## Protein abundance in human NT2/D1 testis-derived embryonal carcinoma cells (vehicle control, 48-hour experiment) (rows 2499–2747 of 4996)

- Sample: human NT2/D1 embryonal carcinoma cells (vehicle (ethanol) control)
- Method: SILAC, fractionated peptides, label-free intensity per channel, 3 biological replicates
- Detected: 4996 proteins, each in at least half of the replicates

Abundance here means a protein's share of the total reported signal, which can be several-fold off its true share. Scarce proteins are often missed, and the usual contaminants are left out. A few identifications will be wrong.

| Gene | Description | Share (ppm) | Detected in |
| --- | --- | --- | --- |
| CYP2S1 | Cytochrome P450 2S1 | 21 | 3/3 |
| UBXN4 | UBX domain-containing protein 4 | 21 | 3/3 |
| CCNK | Cyclin-K | 21 | 3/3 |
| AHCTF1 | Protein ELYS | 21 | 3/3 |
| CDK4 | Cyclin-dependent kinase 4 | 21 | 3/3 |
| SH3PXD2B | SH3 and PX domain-containing protein 2B | 21 | 3/3 |
| LAMTOR1 | Ragulator complex protein LAMTOR1 | 21 | 3/3 |
| COPS5 | COP9 signalosome complex subunit 5 | 21 | 3/3 |
| NUFIP2 | FMR1-interacting protein NUFIP2 | 21 | 3/3 |
| BID | BH3-interacting domain death agonist | 21 | 3/3 |
| GPR107/OBSCN | Protein GPR107 | 21 | 3/3 |
| POLQ | DNA polymerase theta | 21 | 3/3 |
| PHF8 | Histone lysine demethylase PHF8 | 21 | 3/3 |
| COA6 | Cytochrome c oxidase assembly factor 6 homolog | 21 | 3/3 |
| TADA2A | Transcriptional adapter 2-alpha | 21 | 3/3 |
| EIPR1 | EARP and GARP complex-interacting protein 1 | 21 | 3/3 |
| COP1 | E3 ubiquitin-protein ligase COP1 | 21 | 3/3 |
| CREB1 | Cyclic AMP-responsive element-binding protein 1 | 21 | 3/3 |
| CHMP4A | Charged multivesicular body protein 4a | 21 | 3/3 |
| FAM50A | Protein FAM50A | 21 | 3/3 |
| CFAP57/CADM2 | Cilia- and flagella-associated protein 57 | 21 | 3/3 |
| CPNE3 | Copine-3 | 21 | 3/3 |
| ATP6V1D | V-type proton ATPase subunit D | 21 | 3/3 |
| UQCRB | Cytochrome b-c1 complex subunit 7 | 21 | 3/3 |
| PPIL3 | Peptidyl-prolyl cis-trans isomerase-like 3 | 21 | 3/3 |
| SINHCAF | SIN3-HDAC complex-associated factor | 21 | 3/3 |
| ADD3 | Gamma-adducin | 21 | 3/3 |
| PAF1 | RNA polymerase II-associated factor 1 homolog | 21 | 3/3 |
| FCAR/CD200R1/MPZL3/… | Immunoglobulin alpha Fc receptor | 21 | 3/3 |
| JMJD6 | Bifunctional arginine demethylase and lysyl-hydroxylase JMJD6 | 21 | 3/3 |
| YY1 | Transcriptional repressor protein YY1 | 21 | 3/3 |
| EMC8 | ER membrane protein complex subunit 8 | 21 | 3/3 |
| GSK3B | Glycogen synthase kinase-3 beta | 21 | 3/3 |
| TOMM20 | Mitochondrial import receptor subunit TOM20 homolog | 21 | 3/3 |
| WDR75 | WD repeat-containing protein 75 | 21 | 3/3 |
| ZNF787 | Zinc finger protein 787 | 20 | 3/3 |
| HMBS | Porphobilinogen deaminase | 20 | 3/3 |
| WAPL | Wings apart-like protein homolog | 20 | 3/3 |
| MS4A12 | Membrane-spanning 4-domains subfamily A member 12 | 20 | 3/3 |
| THOC3 | THO complex subunit 3 | 20 | 3/3 |
| NHEJ1 | Non-homologous end-joining factor 1 | 20 | 3/3 |
| FAR1 | Fatty acyl-CoA reductase 1 | 20 | 3/3 |
| POLR3D | DNA-directed RNA polymerase III subunit RPC4 | 20 | 3/3 |
| PXN | Paxillin | 20 | 3/3 |
| PICALM | Phosphatidylinositol-binding clathrin assembly protein | 20 | 3/3 |
| KIFBP | KIF-binding protein | 20 | 3/3 |
| TP53I11 | Tumor protein p53-inducible protein 11 | 20 | 3/3 |
| PTPN2 | Tyrosine-protein phosphatase non-receptor type 2 | 20 | 3/3 |
| TAX1BP3 | Tax1-binding protein 3 | 20 | 3/3 |
| MON2 | Protein MON2 homolog | 20 | 3/3 |
| PBXIP1 | Pre-B-cell leukemia transcription factor-interacting protein 1 | 20 | 3/3 |
| FIS1 | Mitochondrial fission 1 protein | 20 | 3/3 |
| GMPPA | Mannose-1-phosphate guanylyltransferase regulatory subunit alpha | 20 | 3/3 |
| KRI1 | Protein KRI1 homolog | 20 | 3/3 |
| ROR1 | Inactive tyrosine-protein kinase transmembrane receptor ROR1 | 20 | 3/3 |
| FAM162A | Protein FAM162A | 20 | 3/3 |
| WDR44 | WD repeat-containing protein 44 | 20 | 3/3 |
| CDK2AP1 | Cyclin-dependent kinase 2-associated protein 1 | 20 | 3/3 |
| GLB1 | Beta-galactosidase | 20 | 3/3 |
| RNASEH2A | Ribonuclease H2 subunit A | 20 | 3/3 |
| RACGAP1 | Rac GTPase-activating protein 1 | 20 | 3/3 |
| MEMO1 | Protein MEMO1 | 20 | 3/3 |
| ITGB5 | Integrin beta-5 | 20 | 3/3 |
| PTGES2 | Prostaglandin E synthase 2 | 20 | 3/3 |
| CHMP5 | Charged multivesicular body protein 5 | 20 | 3/3 |
| CPPED1 | Serine/threonine-protein phosphatase CPPED1 | 20 | 3/3 |
| CENPV | Centromere protein V | 20 | 3/3 |
| HGH1 | Protein HGH1 homolog | 20 | 3/3 |
| HDAC6 | Protein deacetylase HDAC6 | 20 | 3/3 |
| RLF | Zinc finger protein Rlf | 20 | 3/3 |
| PALLD | Palladin | 20 | 3/3 |
| CAP2 | Adenylyl cyclase-associated protein 2 | 20 | 3/3 |
| TTC39B/BOC | Tetratricopeptide repeat protein 39B | 20 | 3/3 |
| SLC4A1AP | Kanadaptin | 20 | 3/3 |
| PSME1 | Proteasome activator complex subunit 1 | 20 | 3/3 |
| GATD1 | Glutamine amidotransferase-like class 1 domain-containing protein 1 | 20 | 3/3 |
| L1RE1 | LINE-1 retrotransposable element ORF1 protein | 20 | 3/3 |
| EML1 | Echinoderm microtubule-associated protein-like 1 | 20 | 3/3 |
| FKBP5 | Peptidyl-prolyl cis-trans isomerase FKBP5 | 20 | 3/3 |
| CISD2 | CDGSH iron-sulfur domain-containing protein 2 | 20 | 3/3 |
| MSI2 | RNA-binding protein Musashi homolog 2 | 20 | 3/3 |
| ERGIC3 | Endoplasmic reticulum-Golgi intermediate compartment protein 3 | 20 | 3/3 |
| BRCC3 | Lys-63-specific deubiquitinase BRCC36 | 20 | 3/3 |
| SCAMP2 | Secretory carrier-associated membrane protein 2 | 19 | 3/3 |
| TFIP11 | Tuftelin-interacting protein 11 | 19 | 3/3 |
| POFUT1 | GDP-fucose protein O-fucosyltransferase 1 | 19 | 3/3 |
| PREPL | Prolyl endopeptidase-like | 19 | 3/3 |
| MFSD10 | Major facilitator superfamily domain-containing protein 10 | 19 | 3/3 |
| EXOSC1 | Exosome complex component CSL4 | 19 | 3/3 |
| DNAJC13 | DnaJ homolog subfamily C member 13 | 19 | 3/3 |
| SQLE | Squalene monooxygenase | 19 | 3/3 |
| NXF5 | Nuclear RNA export factor 5 | 19 | 3/3 |
| WIPI2/MTF2 | WD repeat domain phosphoinositide-interacting protein 2 | 19 | 3/3 |
| USP48 | Ubiquitin carboxyl-terminal hydrolase 48 | 19 | 3/3 |
| FSTL1 | Follistatin-related protein 1 | 19 | 3/3 |
| ERGIC2 | Endoplasmic reticulum-Golgi intermediate compartment protein 2 | 19 | 3/3 |
| RPUSD2 | Pseudouridylate synthase RPUSD2 | 19 | 3/3 |
| TTF2 | Transcription termination factor 2 | 19 | 3/3 |
| COX17 | Cytochrome c oxidase copper chaperone | 19 | 3/3 |
| NOP16 | Nucleolar protein 16 | 19 | 3/3 |
| METTL3 | N(6)-adenosine-methyltransferase catalytic subunit METTL3 | 19 | 3/3 |
| RABGGTB | Geranylgeranyl transferase type-2 subunit beta | 19 | 3/3 |
| RBM22 | Pre-mRNA-splicing factor RBM22 | 19 | 3/3 |
| TP53RK | EKC/KEOPS complex subunit TP53RK | 19 | 3/3 |
| DHFR | Dihydrofolate reductase | 19 | 3/3 |
| ARHGAP36 | Rho GTPase-activating protein 36 | 19 | 3/3 |
| DESI2 | Deubiquitinase DESI2 | 19 | 3/3 |
| CNOT7 | CCR4-NOT transcription complex subunit 7 | 19 | 3/3 |
| CDK2 | Cyclin-dependent kinase 2 | 19 | 3/3 |
| GHDC | GH3 domain-containing protein | 19 | 3/3 |
| FHL1 | Four and a half LIM domains protein 1 | 19 | 3/3 |
| SELENOF | Selenoprotein F | 19 | 3/3 |
| OSBPL8 | Oxysterol-binding protein-related protein 8 | 19 | 3/3 |
| RAF1 | RAF proto-oncogene serine/threonine-protein kinase | 19 | 3/3 |
| PEX5 | Peroxisomal targeting signal 1 receptor | 19 | 3/3 |
| DCAF1 | DDB1- and CUL4-associated factor 1 | 19 | 3/3 |
| GET4 | Golgi to ER traffic protein 4 homolog | 19 | 3/3 |
| MAPKAPK2 | MAP kinase-activated protein kinase 2 | 19 | 3/3 |
| RAP1GDS1 | Rap1 GTPase-GDP dissociation stimulator 1 | 19 | 3/3 |
| AAK1 | AP2-associated protein kinase 1 | 19 | 3/3 |
| TXNDC9 | Thioredoxin domain-containing protein 9 | 19 | 3/3 |
| AUP1 | Lipid droplet-regulating VLDL assembly factor AUP1 | 19 | 3/3 |
| KLHL7 | Kelch-like protein 7 | 19 | 3/3 |
| NDUFA2 | NADH dehydrogenase [ubiquinone] 1 alpha subcomplex subunit 2 | 19 | 3/3 |
| FHL3 | Four and a half LIM domains protein 3 | 19 | 3/3 |
| LACTB2 | Endoribonuclease LACTB2 | 19 | 3/3 |
| ATOX1 | Copper transport protein ATOX1 | 19 | 3/3 |
| ARMCX3 | Armadillo repeat-containing X-linked protein 3 | 19 | 3/3 |
| PARD6B | Partitioning defective 6 homolog beta | 18 | 3/3 |
| HM13 | Signal peptide peptidase | 18 | 3/3 |
| PSMG2 | Proteasome assembly chaperone 2 | 18 | 3/3 |
| B2M | Beta-2-microglobulin | 18 | 3/3 |
| SRBD1 | S1 RNA-binding domain-containing protein 1 | 18 | 3/3 |
| PDE4DIP | Myomegalin | 18 | 3/3 |
| NCAPD3 | Condensin-2 complex subunit D3 | 18 | 3/3 |
| CRNKL1 | Crooked neck-like protein 1 | 18 | 3/3 |
| ASF1B | Histone chaperone ASF1B | 18 | 3/3 |
| KRAS | GTPase KRas | 18 | 3/3 |
| CTNNA2 | Catenin alpha-2 | 18 | 2/3 |
| LRCH3 | DISP complex protein LRCH3 | 18 | 3/3 |
| SURF2 | Surfeit locus protein 2 | 18 | 3/3 |
| SETD3 | Actin-histidine N-methyltransferase | 18 | 3/3 |
| UQCC2 | Ubiquinol-cytochrome c reductase complex assembly factor 2 | 18 | 3/3 |
| SPAG9 | C-Jun-amino-terminal kinase-interacting protein 4 | 18 | 3/3 |
| MORF4L2 | Mortality factor 4-like protein 2 | 18 | 3/3 |
| TERF2IP | Telomeric repeat-binding factor 2-interacting protein 1 | 18 | 3/3 |
| CWC15 | Spliceosome-associated protein CWC15 homolog | 18 | 3/3 |
| RWDD3/FRMD4B | RWD domain-containing protein 3 | 18 | 3/3 |
| GTF2E2 | Transcription initiation factor IIE subunit beta | 18 | 3/3 |
| SGF29 | SAGA-associated factor 29 | 18 | 3/3 |
| MVK | Mevalonate kinase | 18 | 3/3 |
| CCZ1B | Vacuolar fusion protein CCZ1 homolog B | 18 | 3/3 |
| ANAPC5 | Anaphase-promoting complex subunit 5 | 18 | 3/3 |
| SSU72 | RNA polymerase II subunit A C-terminal domain phosphatase SSU72 | 18 | 3/3 |
| FYTTD1/PROCA1 | UAP56-interacting factor | 18 | 3/3 |
| PPP1R21 | Protein phosphatase 1 regulatory subunit 21 | 18 | 3/3 |
| EXOC5 | Exocyst complex component 5 | 18 | 3/3 |
| KEAP1 | Kelch-like ECH-associated protein 1 | 18 | 3/3 |
| AK1 | Adenylate kinase isoenzyme 1 | 18 | 3/3 |
| MPHOSPH10 | U3 small nucleolar ribonucleoprotein protein MPP10 | 18 | 3/3 |
| SEC62 | Translocation protein SEC62 | 18 | 3/3 |
| STXBP3 | Syntaxin-binding protein 3 | 18 | 3/3 |
| MARK2 | Serine/threonine-protein kinase MARK2 | 18 | 3/3 |
| CUL2 | Cullin-2 | 17 | 3/3 |
| DDX10 | Probable ATP-dependent RNA helicase DDX10 | 17 | 3/3 |
| UBLCP1 | Ubiquitin-like domain-containing CTD phosphatase 1 | 17 | 3/3 |
| POLR1F | DNA-directed RNA polymerase I subunit RPA43 | 17 | 3/3 |
| IPO11 | Importin-11 | 17 | 2/3 |
| EFL1 | Elongation factor-like GTPase 1 | 17 | 3/3 |
| PWP2 | Periodic tryptophan protein 2 homolog | 17 | 3/3 |
| SURF6/PCDHB16 | Surfeit locus protein 6 | 17 | 3/3 |
| MAK16 | Protein MAK16 homolog | 17 | 3/3 |
| PAAF1 | Proteasomal ATPase-associated factor 1 | 17 | 3/3 |
| AK9 | Adenylate kinase 9 | 17 | 3/3 |
| XPO4 | Exportin-4 | 17 | 3/3 |
| DNAJC19 | Mitochondrial import inner membrane translocase subunit TIM14 | 17 | 3/3 |
| PTK2 | Focal adhesion kinase 1 | 17 | 3/3 |
| CERS2 | Ceramide synthase 2 | 17 | 3/3 |
| TRIM25 | E3 ubiquitin/ISG15 ligase TRIM25 | 17 | 3/3 |
| PBX3 | Pre-B-cell leukemia transcription factor 3 | 17 | 3/3 |
| USE1 | Vesicle transport protein USE1 | 17 | 3/3 |
| TTYH3 | Protein tweety homolog 3 | 17 | 3/3 |
| SKIC2 | Superkiller complex protein 2 | 17 | 3/3 |
| SNX1 | Sorting nexin-1 | 17 | 3/3 |
| ITGAV | Integrin alpha-V | 17 | 3/3 |
| OSCAR | Osteoclast-associated immunoglobulin-like receptor | 17 | 3/3 |
| GALM | Galactose mutarotase | 17 | 3/3 |
| ZCCHC17 | Zinc finger CCHC domain-containing protein 17 | 17 | 3/3 |
| CCS | Copper chaperone for superoxide dismutase | 17 | 3/3 |
| HAX1 | HCLS1-associated protein X-1 | 17 | 3/3 |
| CAMK2D | Calcium/calmodulin-dependent protein kinase type II subunit delta | 17 | 3/3 |
| CSNK1A1 | Casein kinase I isoform alpha | 17 | 3/3 |
| UTP25 | U3 small nucleolar RNA-associated protein 25 homolog | 17 | 3/3 |
| PMEPA1 | Protein TMEPAI | 17 | 3/3 |
| FAHD2A/FAHD2B | Oxaloacetate tautomerase FAHD2A, mitochondrial | 17 | 3/3 |
| GNL3L | Guanine nucleotide-binding protein-like 3-like protein | 17 | 3/3 |
| LLPH | Protein LLP homolog | 17 | 3/3 |
| PRCC | Proline-rich protein PRCC | 17 | 3/3 |
| RABGAP1 | Rab GTPase-activating protein 1 | 17 | 3/3 |
| LTN1 | E3 ubiquitin-protein ligase listerin | 17 | 3/3 |
| RSRC2 | Arginine/serine-rich coiled-coil protein 2 | 17 | 3/3 |
| SETX | Probable helicase senataxin | 17 | 3/3 |
| DMAP1 | DNA methyltransferase 1-associated protein 1 | 17 | 3/3 |
| NDUFB1 | NADH dehydrogenase [ubiquinone] 1 beta subcomplex subunit 1 | 17 | 3/3 |
| INTS1 | Integrator complex subunit 1 | 17 | 3/3 |
| UQCRQ | Cytochrome b-c1 complex subunit 8 | 17 | 3/3 |
| SDF4 | 45 kDa calcium-binding protein | 17 | 3/3 |
| SSBP3/SSBP2 | Single-stranded DNA-binding protein 3 | 17 | 3/3 |
| GGH | Gamma-glutamyl hydrolase | 17 | 3/3 |
| LSG1 | Large subunit GTPase 1 homolog | 17 | 3/3 |
| PALD1 | Paladin | 17 | 3/3 |
| ANKRD28 | Serine/threonine-protein phosphatase 6 regulatory ankyrin repeat subunit A | 17 | 3/3 |
| PHACTR4 | Phosphatase and actin regulator 4 | 17 | 3/3 |
| MAVS | Mitochondrial antiviral-signaling protein | 17 | 3/3 |
| GOLGA2 | Golgin subfamily A member 2 | 17 | 3/3 |
| KCTD12 | BTB/POZ domain-containing protein KCTD12 | 17 | 3/3 |
| PLIN2 | Perilipin-2 | 17 | 3/3 |
| SCN1B | Sodium channel regulatory subunit beta-1 | 17 | 3/3 |
| GINS4 | DNA replication complex GINS protein SLD5 | 17 | 3/3 |
| STX12 | Syntaxin-12 | 16 | 3/3 |
| BROX | BRO1 domain-containing protein BROX | 16 | 3/3 |
| NSD2 | Histone-lysine N-methyltransferase NSD2 | 16 | 3/3 |
| SLX9 | Ribosome biogenesis protein SLX9 homolog | 16 | 3/3 |
| IRF3 | Interferon regulatory factor 3 | 16 | 3/3 |
| FAN1 | Fanconi-associated nuclease 1 | 16 | 3/3 |
| TSPAN18 | Tetraspanin-18 | 16 | 3/3 |
| TSC1 | Hamartin | 16 | 3/3 |
| SCAF11 | Protein SCAF11 | 16 | 3/3 |
| RBM19 | Probable RNA-binding protein 19 | 16 | 3/3 |
| CDH3 | Cadherin-3 | 16 | 3/3 |
| NDC80 | Kinetochore protein NDC80 homolog | 16 | 3/3 |
| INCENP | Inner centromere protein | 16 | 3/3 |
| CCNB1 | G2/mitotic-specific cyclin-B1 | 16 | 3/3 |
| SQSTM1 | Sequestosome-1 | 16 | 3/3 |
| TMEM97 | Sigma intracellular receptor 2 | 16 | 3/3 |
| SPCS1 | Signal peptidase complex subunit 1 | 16 | 3/3 |
| EHD4 | EH domain-containing protein 4 | 16 | 3/3 |
| ARMC9 | LisH domain-containing protein ARMC9 | 16 | 3/3 |
| GEMIN4 | Gem-associated protein 4 | 16 | 3/3 |
| PDCD10 | Programmed cell death protein 10 | 16 | 3/3 |
| UNG | Uracil-DNA glycosylase | 16 | 3/3 |
| AGO1 | Protein argonaute-1 | 16 | 3/3 |
| TBC1D9B | TBC1 domain family member 9B | 16 | 3/3 |
| HMCES | Abasic site processing protein HMCES | 16 | 3/3 |
| DPH2 | 2-(3-amino-3-carboxypropyl)histidine synthase subunit 2 | 16 | 3/3 |
| GNPAT | Dihydroxyacetone phosphate acyltransferase | 16 | 3/3 |
| TRMT11 | tRNA (guanine(10)-N(2))-methyltransferase TRMT11 | 16 | 3/3 |
| KPNA1 | Importin subunit alpha-5 | 16 | 3/3 |
| HEBP2 | Heme-binding protein 2 | 16 | 3/3 |